# HOM6, Homoserine dehydrogenase in Candida albicans

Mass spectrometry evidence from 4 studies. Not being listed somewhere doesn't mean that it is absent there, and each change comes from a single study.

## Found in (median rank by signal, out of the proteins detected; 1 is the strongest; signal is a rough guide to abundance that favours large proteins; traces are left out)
  cultured cells: #310 of 3600 (3 studies, 240 to 350)
  bone marrow-derived macrophages (Mus musculus with Candida albicans): #1000 of 9300 (1 study)

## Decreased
  Lee medium vs YNB minimal medium — Candida albicans SC5314 cells — 1.6x (n=4)
  Spider medium vs YNB minimal medium — Candida albicans SC5314 cells — 2.2x (n=4)